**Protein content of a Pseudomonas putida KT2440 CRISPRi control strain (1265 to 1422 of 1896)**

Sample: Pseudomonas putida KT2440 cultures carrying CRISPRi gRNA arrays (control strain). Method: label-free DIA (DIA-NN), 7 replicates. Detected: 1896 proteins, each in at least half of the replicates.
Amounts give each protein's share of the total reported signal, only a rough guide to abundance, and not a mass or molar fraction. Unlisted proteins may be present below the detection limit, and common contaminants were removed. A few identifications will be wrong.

| rank | symbol | accession | name | amount (ppm) | found in |
| --- | --- | --- | --- | --- | --- |
| 1265 | PP_4277 | Q88F22 | Transcriptional regulator, GntR family | 43 | 7/7 |
| 1266 | PP_0126 | Q88RK3 | Cytochrome c4 | 43 | 7/7 |
| 1267 | anmK | Q88QQ4 | Anhydro-N-acetylmuramic acid kinase | 42 | 7/7 |
| 1268 | rlmJ | Q88D82 | Ribosomal RNA large subunit methyltransferase J | 42 | 7/7 |
| 1269 | PP_0765 | Q88PT3 | Adhesin | 42 | 7/7 |
| 1270 | PP_0995 | Q88P58 | DUF1109 domain-containing protein | 42 | 6/7 |
| 1271 | PP_1359 | Q88N57 | Membrane protein FxsA | 42 | 7/7 |
| 1272 | ureC | Q88J04 | Urease subunit alpha | 42 | 7/7 |
| 1273 | ndh | Q88Q70 | NADH dehydrogenase | 42 | 7/7 |
| 1274 | PP_1143 | Q88NR2 | 3-hydroxyisobutyrate dehydrogenase family protein | 42 | 7/7 |
| 1275 | PP_1184 | Q88NM3 | Dienelactone hydrolase family protein | 42 | 7/7 |
| 1276 | hutC | Q88CZ4 | Histidine utilization repressor | 42 | 7/7 |
| 1277 | PP_2583 | Q88JR6 | Acetyltransferase, GNAT family | 41 | 7/7 |
| 1278 | PP_0215 | Q88RB8 | Response regulator | 41 | 7/7 |
| 1279 | PP_4846 | Q88DH9 | Phosphinothricin N-acetyltransferase, putative | 41 | 7/7 |
| 1280 | PP_1400 | Q88N16 | Dicarboxylate MFS transporter | 41 | 7/7 |
| 1281 | PP_0971 | Q88P82 | SnoaL-like domain-containing protein | 41 | 5/7 |
| 1282 | prpD | Q88KF2 | 2-methylcitrate dehydratase | 41 | 7/7 |
| 1283 | PP_0085 | Q88RP4 | DUF883 domain-containing protein | 40 | 7/7 |
| 1284 | PP_1507 | Q88MR3 | tRNA threonylcarbamoyladenosine biosynthesis protein TsaB | 40 | 7/7 |
| 1285 | PP_1838 | Q88LT9 | Sulfatase N-terminal domain-containing protein | 40 | 7/7 |
| 1286 | minC | Q88M41 | Probable septum site-determining protein MinC | 40 | 7/7 |
| 1287 | tsaC | Q88RQ9 | Threonylcarbamoyl-AMP synthase | 40 | 7/7 |
| 1288 | ispA | Q88QG6 | Geranyltranstransferase | 40 | 7/7 |
| 1289 | PP_2341 | Q88KE9 | 6-carboxy-5,6,7,8-tetrahydropterin synthase | 40 | 7/7 |
| 1290 | PP_4961 | Q88D66 | Lipoprotein, putative | 40 | 7/7 |
| 1291 | PP_5212 | Q88CG9 | Oxidoreductase, iron-sulfur-binding | 40 | 6/7 |
| 1292 | phoU | Q88C58 | Phosphate-specific transport system accessory protein PhoU | 40 | 7/7 |
| 1293 | PP_0333 | Q88R01 | Retropepsin-like aspartic endopeptidase domain-containing protein | 40 | 7/7 |
| 1294 | xenB | Q88PD0 | Xenobiotic reductase B | 39 | 7/7 |
| 1295 | flgG | Q88ER8 | Flagellar basal-body rod protein FlgG | 39 | 7/7 |
| 1296 | rpmE | Q88CU3 | Large ribosomal subunit protein bL31 | 39 | 6/7 |
| 1297 | hsdS | Q88DS7 | Type I restriction-modification system, S subunit | 39 | 7/7 |
| 1298 | fdhE | Q88QJ9 | Protein FdhE homolog | 39 | 7/7 |
| 1299 | pdxB | Q88L20 | Erythronate-4-phosphate dehydrogenase | 39 | 7/7 |
| 1300 | PP_0772 | Q88PS6 | Metallo-beta-lactamase family protein | 39 | 7/7 |
| 1301 | PP_2307 | Q88KI3 | CHAD domain-containing protein | 39 | 7/7 |
| 1302 | PP_3107 | Q88I92 | DUF1795 domain-containing protein | 39 | 7/7 |
| 1303 | PP_0411 | Q88NB2 | General amino acid ABC transporter, ATP-binding protein | 39 | 7/7 |
| 1304 | fadB2x | Q88KS5 | 3-hydroxyacyl-CoA dehydrogenase FadB2x | 39 | 7/7 |
| 1305 | PP_1721 | Q88M53 | Hydrolase, haloacid dehalogenase-like family | 39 | 7/7 |
| 1306 | xseB | Q88QG5 | Exodeoxyribonuclease 7 small subunit | 38 | 7/7 |
| 1307 | PP_4799 | Q88DM6 | Muramoyltetrapeptide carboxypeptidase, putative | 38 | 7/7 |
| 1308 | PP_3995 | Q88FT7 | Sulfurtransferase complex subunit TusB | 38 | 6/7 |
| 1309 | PP_3706 | Q88GL5 | ATP-grasp fold RimK-type domain-containing protein | 38 | 7/7 |
| 1310 | PP_3156 | Q88I45 | Universal stress protein family | 38 | 6/7 |
| 1311 | PP_2277 | Q88KL3 | Uncharacterized protein | 38 | 6/7 |
| 1312 | PP_1209 | Q88NJ8 | Cold-shock domain family protein | 38 | 7/7 |
| 1313 | selA | Q88QJ8 | L-seryl-tRNA(Sec) selenium transferase | 38 | 7/7 |
| 1314 | PP_0412 | Q88QS6 | Polyamine ABC transporter, periplasmic polyamine-binding protein | 38 | 7/7 |
| 1315 | argE | Q88CJ5 | Acetylornithine deacetylase | 38 | 7/7 |
| 1316 | PP_3067 | Q88ID2 | PIN like domain-containing protein | 38 | 7/7 |
| 1317 | PP_5057 | Q88CX3 | Peptidase, M23/M37 family | 37 | 7/7 |
| 1318 | PP_0599 | Q88Q96 | PqiB family protein | 37 | 7/7 |
| 1319 | csrA | Q88G93 | Translational regulator CsrA | 37 | 7/7 |
| 1320 | PP_0576 | Q88QB8 | Lipoprotein, putative | 37 | 7/7 |
| 1321 | PP_0886 | Q88PG4 | DUF541 domain-containing protein | 37 | 7/7 |
| 1322 | PP_0263 | Q88R71 | Sigma-54 dependent response regulator | 37 | 7/7 |
| 1323 | mltB | Q88DM0 | Membrane-bound lytic murein transglycosylase B | 37 | 7/7 |
| 1324 | PP_5126 | Q88CQ4 | HDOD domain-containing protein | 37 | 7/7 |
| 1325 | PP_4943 | Q88D84 | Glycosyl transferase, putative | 37 | 7/7 |
| 1326 | mexT | Q88J23 | Transcriptional regulator MexT | 37 | 7/7 |
| 1327 | lpxB | Q88MG7 | Lipid-A-disaccharide synthase | 37 | 7/7 |
| 1328 | PP_4707 | Q88DW1 | OsmY-related protein | 36 | 7/7 |
| 1329 | pcaB | Q88N37 | 3-carboxy-cis,cis-muconate cycloisomerase | 36 | 7/7 |
| 1330 | rbsB | Q88K38 | Ribose ABC transporter, periplasmic ribose-binding protein | 36 | 7/7 |
| 1331 | pncB | Q88DF7 | Nicotinate phosphoribosyltransferase | 36 | 7/7 |
| 1332 | queF | Q88KX9 | NADPH-dependent 7-cyano-7-deazaguanine reductase | 36 | 7/7 |
| 1333 | PP_3775 | Q88GE9 | Sarcosine oxidase, putative | 35 | 7/7 |
| 1334 | PP_5350 | Q88C33 | Transcriptional regulator, RpiR family | 35 | 7/7 |
| 1335 | PP_2059 | Q88L76 | UPF0337 protein PP_2059 | 35 | 7/7 |
| 1336 | PP_0321 | Q88R13 | L-threonine aldolase | 35 | 7/7 |
| 1337 | PP_1822 | Q88LV5 | GST N-terminal domain-containing protein | 35 | 7/7 |
| 1338 | mutM | Q88CQ5 | Formamidopyrimidine-DNA glycosylase | 35 | 7/7 |
| 1339 | PP_1998 | Q88LD7 | Cell division protein | 35 | 6/7 |
| 1340 | PP_1078 | Q88NX5 | ABC transporter, ATP-binding protein, putative | 35 | 7/7 |
| 1341 | trxC | Q88CW1 | Thioredoxin 2 | 34 | 7/7 |
| 1342 | PP_4856 | Q88DG9 | Bacterioferritin, putative | 34 | 7/7 |
| 1343 | PP_0120 | Q88RK9 | Zinc ABC transporter, periplasmic zinc-binding protein ZnuA, putative | 34 | 6/7 |
| 1344 | PP_3757 | Q88GG7 | Response regulator | 34 | 7/7 |
| 1345 | cysQ | Q88R73 | 3'(2'),5'-bisphosphate nucleotidase | 34 | 7/7 |
| 1346 | PP_1657 | Q88MB7 | MazG family protein | 34 | 7/7 |
| 1347 | PP_2006 | Q88LC9 | Protein OrfX2/OrfX3/P47 domain-containing protein | 34 | 7/7 |
| 1348 | PP_2053 | Q88L82 | DUF3144 domain-containing protein | 34 | 7/7 |
| 1349 | rubB | Q88C69 | Rubredoxin reductase | 34 | 7/7 |
| 1350 | PP_5090 | Q88CU0 | Cell division protein | 34 | 6/7 |
| 1351 | PP_0020 | Q88RV9 | Uncharacterized protein | 34 | 7/7 |
| 1352 | dppD | Q88PH1 | Dipeptide ABC transporter, ATP-binding protein | 34 | 7/7 |
| 1353 | creA | Q88Q06 | CreA protein | 34 | 7/7 |
| 1354 | bolA | Q88M18 | BolA protein | 33 | 7/7 |
| 1355 | PP_1406 | Q88N10 | DUF4917 domain-containing protein | 33 | 7/7 |
| 1356 | PP_4293 | Q88F07 | Nucleoside-specific outer membrane channel protein Tsx | 33 | 7/7 |
| 1357 | PP_4616 | Q88E52 | YebG family protein | 33 | 6/7 |
| 1358 | PP_2666 | Q88JI3 | Rhodanese domain-containing protein | 33 | 6/7 |
| 1359 | PP_4555 | Q88EB1 | YCII-related domain-containing protein | 33 | 7/7 |
| 1360 | ttgC | Q88N32 | Probable efflux pump outer membrane protein TtgC | 33 | 7/7 |
| 1361 | PP_4362 | Q88EU1 | HPt domain-containing protein | 33 | 7/7 |
| 1362 | PP_2330 | Q88KG0 | ATP-grasp domain-containing protein | 33 | 7/7 |
| 1363 | aspC | Q88GK0 | Aspartate aminotransferase | 33 | 5/7 |
| 1364 | PP_2422 | Q88K69 | Alkyl hydroperoxide reductase AhpD | 33 | 7/7 |
| 1365 | PP_4949 | Q88D78 | TldD/PmbA family protein | 32 | 7/7 |
| 1366 | PP_3585 | Q88GY1 | RND transporter, membrane fusion protein | 32 | 7/7 |
| 1367 | fliS | Q88ES8 | Flagellar biosynthetis protein FliS | 32 | 6/7 |
| 1368 | PP_1218 | Q88NI9 | Acyl-CoA thioesterase | 32 | 7/7 |
| 1369 | lolB | Q88PX4 | Outer-membrane lipoprotein LolB | 32 | 7/7 |
| 1370 | ppiA | Q88EC5 | Peptidyl-prolyl cis-trans isomerase | 32 | 7/7 |
| 1371 | truD | Q88MF2 | tRNA pseudouridine synthase D | 32 | 7/7 |
| 1372 | PP_5322 | Q88C61 | Metal ion transporter, putative | 32 | 7/7 |
| 1373 | PP_1968 | Q88LG5 | Transcriptional regulator, TetR family | 32 | 7/7 |
| 1374 | cadA-2 | Q88CP1 | Cadmium translocating P-type ATPase | 32 | 7/7 |
| 1375 | PP_0281 | Q88R53 | Amino acid ABC transporter, permease protein | 32 | 7/7 |
| 1376 | PP_1959 | Q88LH3 | Uncharacterized protein | 32 | 7/7 |
| 1377 | PP_3123 | Q88I78 | CoA-transferase, subunit B, putative | 32 | 7/7 |
| 1378 | PP_1013 | Q88P40 | Histidine kinase | 32 | 7/7 |
| 1379 | PP_2656 | Q88JJ3 | Phosphate-binding protein PstS | 31 | 7/7 |
| 1380 | quiP | Q88NU6 | Acyl-homoserine lactone acylase QuiP | 31 | 7/7 |
| 1381 | PP_3691 | Q88GN0 | DNA helicase-related protein | 31 | 7/7 |
| 1382 | PP_1466 | Q88MV2 | Long-chain acyl-CoA thioester hydrolase family protein | 31 | 7/7 |
| 1383 | PP_1125 | Q88NS9 | Helicase, putative | 31 | 7/7 |
| 1384 | ccoN-2 | Q88F44 | Cytochrome c oxidase, cbb3-type, subunit I | 31 | 7/7 |
| 1385 | PP_3147 | Q88I54 | Periplasmic polyamine-binding protein, putative | 31 | 7/7 |
| 1386 | cysP | Q88CK9 | Sulfate ABC transporter, periplasmic sulfate-binding protein | 31 | 7/7 |
| 1387 | dsrE | Q88FT9 | DsrE protein | 31 | 7/7 |
| 1388 | PP_1686 | Q88M88 | Glutathione peroxidase | 31 | 7/7 |
| 1389 | sbcD | Q88LB0 | Exonuclease SbcD | 31 | 6/7 |
| 1390 | PP_2309 | Q88KI1 | Terminase | 31 | 5/7 |
| 1391 | wrbA | Q88MC9 | NAD(P)H dehydrogenase (quinone) | 31 | 6/7 |
| 1392 | pxpA2 | Q88E89 | 5-oxoprolinase subunit A 2 | 31 | 7/7 |
| 1393 | PP_2332 | Q88KF8 | Retropepsin-like aspartic endopeptidase domain-containing protein | 31 | 7/7 |
| 1394 | PP_4938 | Q88D89 | Glycosyl transferase, putative | 31 | 7/7 |
| 1395 | PP_1523 | Q88MP7 | Uncharacterized protein | 30 | 7/7 |
| 1396 | nadD | Q88DL5 | Probable nicotinate-nucleotide adenylyltransferase | 30 | 7/7 |
| 1397 | PP_1475 | Q88MU3 | CAIB/BAIF family protein | 30 | 7/7 |
| 1398 | algZ | Q88EJ2 | Alginate biosynthesis transcriptional activator | 30 | 7/7 |
| 1399 | ydiU | Q88CW2 | Protein nucleotidyltransferase YdiU | 30 | 7/7 |
| 1400 | lpxD | Q88MH0 | UDP-3-O-acylglucosamine N-acyltransferase | 30 | 7/7 |
| 1401 | trhO | Q88M17 | tRNA uridine(34) hydroxylase | 30 | 7/7 |
| 1402 | PP_4988 | Q88D40 | Type IV pili sensor histidine kinase/response regulator, PilL/ChpA fusion protein | 30 | 7/7 |
| 1403 | PP_2138 | Q88L00 | DUF1653 domain-containing protein | 30 | 7/7 |
| 1404 | PP_4834 | Q88DJ1 | SPFH domain/Band 7 family protein | 30 | 7/7 |
| 1405 | PP_2474 | Q88K19 | Glutathione S-transferase family protein | 30 | 7/7 |
| 1406 | PP_1971 | Q88LG2 | DUF1285 domain-containing protein | 30 | 7/7 |
| 1407 | nuoA | Q88FH7 | NADH-quinone oxidoreductase subunit A | 30 | 7/7 |
| 1408 | PP_4681 | Q88DY7 | YqcC-like domain-containing protein | 30 | 7/7 |
| 1409 | PP_3591 | Q88GX6 | Malate dehydrogenase, putative | 30 | 7/7 |
| 1410 | PP_0130 | Q88RJ9 | N-acetylmuramoyl-L-alanine amidase family protein | 29 | 7/7 |
| 1411 | PP_0181 | Q88RE9 | TIGR02647 family protein | 29 | 7/7 |
| 1412 | PP_0154 | Q88RH5 | Acetyl-CoA hydrolase/transferase family protein | 29 | 5/7 |
| 1413 | PP_3120 | Q88I81 | Oxidoreductase, aldo/keto reductase family | 29 | 7/7 |
| 1414 | PP_4732 | Q88DT7 | Coenzyme Q-binding protein COQ10 START domain-containing protein | 29 | 7/7 |
| 1415 | PP_2663 | Q88JI6 | GfdT protein | 29 | 6/7 |
| 1416 | PP_1549 | Q88MM2 | Transcriptional regulator, Cro/CI family | 29 | 7/7 |
| 1417 | PP_3154 | Q88I47 | Lipid A deacylase | 29 | 7/7 |
| 1418 | algW | Q88NB1 | HtrA-like protease AlgW | 29 | 7/7 |
| 1419 | PP_4482 | Q88EI1 | Transcriptional regulator, AraC family | 29 | 7/7 |
| 1420 | ubiH | Q88CI2 | 2-octaprenyl-6-methoxyphenyl hydroxylase | 29 | 6/7 |
| 1421 | PP_1274 | Q88ND8 | Oxidoreductase, short-chain dehydrogenase/reductase family | 29 | 6/7 |
| 1422 | ttgR | Q88N29 | Probable HTH-type transcriptional regulator TtgR | 29 | 6/7 |